Mus musculus Slc35a3, UDP-N-acetylglucosamine transporter

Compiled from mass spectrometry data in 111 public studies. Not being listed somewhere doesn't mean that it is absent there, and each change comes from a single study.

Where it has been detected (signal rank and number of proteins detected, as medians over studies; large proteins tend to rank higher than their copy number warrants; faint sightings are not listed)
- ileum; #1200 of 6100 (1 study)
- intestinal crypts; #1100 of 4100 (1 study)
- distal colon; #1400 of 6000 (1 study)
- proximal colon; #1400 of 5900 (1 study)
- intestinal epithelial cells; #1600 of 7300 (1 study)
- Paneth cells; #1300 of 4600 (1 study)
- Paneth cells (Mus musculus with Salmonella enterica); #1400 of 4600 (1 study)
- large intestine; #2000 of 7300 (1 study)
- liver; #2000 of 5400 (48 studies, middle half 1500 to 2800)
- gastric epithelial cells; #1800 of 4400 (1 study)
- kidney; #2100 of 5800 (13 studies, middle half 1300 to 2800)
- colon; #2600 of 7500 (5 studies, 1500 to 4600)
- small intestine epithelium; #2100 of 4900 (1 study)
- colon epithelial cells; #2300 of 5800 (4 studies, 800 to 4700)
- hepatocytes; #2500 of 6600 (3 studies, 1100 to 3200)
- intestine; #2500 of 6200 (2 studies, 2100 to 3000)
- kidney tubules; #2600 of 6600 (1 study)
- colon epithelium (Mus musculus with Citrobacter rodentium); #2900 of 6300 (1 study)
- hematopoietic progenitor cells; #3100 of 6600 (1 study)
- small intestine; #3000 of 6000 (2 studies, 2800 to 3200)
- jejunum; #3600 of 7600 (2 studies, 2700 to 4500)
- hepatoma cells; #4200 of 8600 (1 study)
- stomach; #3800 of 7400 (2 studies, 3500 to 4200)
- pancreatic islets; #4100 of 8500 (2 studies, 3000 to 5200)
- MII oocytes; #3300 of 5200 (2 studies, 2800 to 3700)
- bone marrow-derived macrophages; #3600 of 6300 (2 studies, 3500 to 3700)
- pancreas; #4000 of 7400 (2 studies, 3500 to 4600)
- spinal cord macrophages; #4400 of 8400 (1 study)
- spleen; #4600 of 8600 (2 studies, 3600 to 5700)
- embryonic fibroblasts; #4500 of 7600 (4 studies, 3400 to 5200)
- brain; #5000 of 8300 (2 studies, 3600 to 6300)
- microglia; #4500 of 6700 (2 studies, 4100 to 4800)
- Hepa 1-6 cells; #4800 of 7800 (1 study)
- CD8 T cells; #4600 of 7000 (2 studies, 4600 to 4700)
- subcutaneous adipose tissue; #5200 of 8700 (1 study)
- visceral adipose tissue; #5300 of 8700 (1 study)
- MIN6 cells; #5200 of 8300 (1 study)
- IMG microglial cells; #5500 of 8100 (1 study)

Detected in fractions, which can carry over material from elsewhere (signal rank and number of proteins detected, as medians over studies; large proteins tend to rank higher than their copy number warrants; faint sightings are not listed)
- liver, membranes; #690 of 2400 (1 study)
- brain microvessels, microvascular fragments; #2400 of 9100 (1 study)
- bone marrow, membranes; #2600 of 8900 (1 study)

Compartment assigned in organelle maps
- endoplasmic reticulum and golgi apparatus; E14TG2a cells

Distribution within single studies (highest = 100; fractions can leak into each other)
- kidney 100, liver 99, brain 20
- kidney 100, liver 60, brain 26
- large intestine 100, stomach 48, small intestine 47, kidney 36, down to bone marrow 11

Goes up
- primary CD4+ T cells from mice transduced with an empty vector | CD3/CD28 activation for 24 h vs non-stimulated, empty vector | 1.6-fold (n=4)
- primary CD4+ T cells from mice transduced with an empty vector | CD3/CD28 activation for 48 h vs non-stimulated, empty vector | 1.9-fold (n=4)
- CD8+ T cells from wild-type mice | CD3/CD28 stimulation for 48 h vs not stimulated, Foxk1 knockout | 1.7-fold (n=4)
- kidney of C57BL/6J mice | 4 weeks vs 1 week of age | 2.2-fold (n=10)
- liver of adult male C57BL/6J mice | high-fat diet vs normal chow diet | 2.1-fold (n=2)
- liver of C57BL/6J mice | 4 weeks vs 1 week of age | 3.6-fold (n=10)
- cytoplasmic fraction of livers from 3-month-old C57BL/6 mice | p62 T352A knock-in vs p62 wild type, both with hepatocyte Atg7 knockout | 2-fold
- sorted male germ cells from mouse testis | round spermatids vs late diplotene spermatocytes | 2.8-fold (n=3)

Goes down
- B cells purified from lymph nodes of adult C57BL/6 mice | anti-CD40 + IL-4 (40 h) vs naive | 1.7-fold (n=3)
- B cells purified from lymph nodes of adult C57BL/6 mice | anti-IgM + anti-CD40 (40 h) vs naive | 1.6-fold (n=3)
- B cells purified from lymph nodes of adult C57BL/6 mice | anti-IgM + anti-CD40 + IL-4 (40 h) vs naive | 1.7-fold (n=3)
- B cells purified from lymph nodes of adult C57BL/6 mice | anti-IgM + IL-4 (40 h) vs naive | 2.2-fold (n=3)
- kidney of adult mice | unilateral ureteral obstruction vs sham operation | 4.9-fold (n=5)
- liver of mice | liver-specific Lonp1 knockout vs wild type | 2-fold (n=3)
- cytoplasmic fraction of livers from 3-month-old C57BL/6 mice | hepatocyte-specific Atg7 knockout vs control | 1.9-fold
- liver of mice | high-fat diet vs normal chow diet | 1.6-fold (n=8)
- allograft tumors of mouse melanoma cells grown in C57BL/6 mice | Ndufs4 knockout vs non-targeting control | 1.5-fold (n=4)

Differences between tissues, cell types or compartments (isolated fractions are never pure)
- Mus musculus | kidney vs brain | 4.9-fold higher (n=2)
- Mus musculus | kidney vs brain | 3.7-fold higher (n=2)
- Mus musculus nuclear extract | kidney vs liver, ZT4 | 1.7-fold lower (n=3)
- Mus musculus nuclear extract | kidney vs liver, ZT7 | 2.3-fold lower (n=3)
- hepatocytes sorted by CD73 and E-cadherin from mouse liver | lobule layer 8 vs lobule layer 1 | 1.6-fold lower (n=5)
- Mus musculus | liver vs brain | 5-fold higher (n=2)
- Mus musculus | liver vs brain | 2.3-fold higher (n=2)
- Mus musculus membranes | lung vs liver | quantified only in Liver untreated (n=3)
- Mus musculus nuclear extract | lung vs liver, ZT7 | quantified only in Liver ZT7 (n=3)
- Mus musculus nuclear extract | lung vs liver, ZT10 | quantified only in Liver ZT10 (n=3)